Effect of 35 °C versus 25 °C germination on light-exposed cowpea (Vigna unguiculata) seeds at 140% water

Soaked cowpea seeds were germinated for 24 h under 12 h light and 12 h dark, with water at 140% of seed dry weight, at either 35 °C or 25 °C. Higher temperature generally speeds germination, including the breakdown of stored sugars and proteins into free sugars and amino acids. Metabolites were measured by GC–MS.

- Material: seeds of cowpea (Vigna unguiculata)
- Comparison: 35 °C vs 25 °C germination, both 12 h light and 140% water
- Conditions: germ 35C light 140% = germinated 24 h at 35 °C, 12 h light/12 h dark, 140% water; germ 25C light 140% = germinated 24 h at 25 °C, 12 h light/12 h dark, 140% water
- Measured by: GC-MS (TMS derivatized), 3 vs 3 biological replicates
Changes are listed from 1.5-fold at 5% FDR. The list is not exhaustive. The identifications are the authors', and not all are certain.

Of 128 compounds tested, 21 were higher and 12 lower in “germ 35C light 140%” than in “germ 25C light 140%”.

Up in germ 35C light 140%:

| molecule | fold change |
| --- | --- |
| GABA | 3.3× |
| Glucose | 2.5× |
| Fructose | 2.3× |
| Malonic acid | 2.3× |
| Proline | 2.1× |
| beta-Alanine | 2× |
| Isoleucine | 1.9× |
| Valine | 1.9× |
| 4-Hydroxyproline | 1.8× |
| Tryptophan | 1.8× |
| Mannose | 1.6× |
| Pipecolic acid | 1.6× |
| Asparagine | 1.6× |
| Leucine | 1.6× |
| Serine | 1.6× |
| Phosphate | 1.6× |
| Ethanolamine | 1.6× |
| Glyceric acid | 1.6× |
| Xylose | 1.5× |
| Alanine | 1.5× |
| Maltose | 1.5× |

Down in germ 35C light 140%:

| molecule | fold change |
| --- | --- |
| Galactinol | 3.9× |
| Uric acid | 3.5× |
| Deoxypentitol | 2.8× |
| Raffinose | 2.7× |
| 2-Oxoglutaric acid | 2.7× |
| Cysteine | 2.5× |
| Hexose phosphate | 2.1× |
| Digalactosylglycerol | 2× |
| Glucose 6-phosphate | 1.9× |
| 2-Isopropylmalic acid | 1.7× |
| Fructose 6-phosphate | 1.6× |
| Ethyl glucopyranoside | 1.6× |

At 35 °C, glucose, fructose, GABA, proline and the branched-chain amino acids are higher, while galactinol, raffinose and digalactosylglycerol are lower. This is consistent with further-advanced reserve mobilisation at the higher temperature.